**GNB4 G protein subunit beta 4, Equus caballus**

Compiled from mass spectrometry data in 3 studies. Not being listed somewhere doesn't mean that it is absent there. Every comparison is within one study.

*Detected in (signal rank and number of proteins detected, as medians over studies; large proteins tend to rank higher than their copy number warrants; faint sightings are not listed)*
superficial digital flexor tendon | #1400 of 4600 (1 study)
common digital extensor tendon | #1500 of 3800 (1 study)
deep digital flexor tendon | #1800 of 3900 (1 study)
right atrium | #2000 of 3000 (1 study)
left atrium | #2000 of 3100 (1 study)
myofibroblasts | #2200 of 3200 (1 study)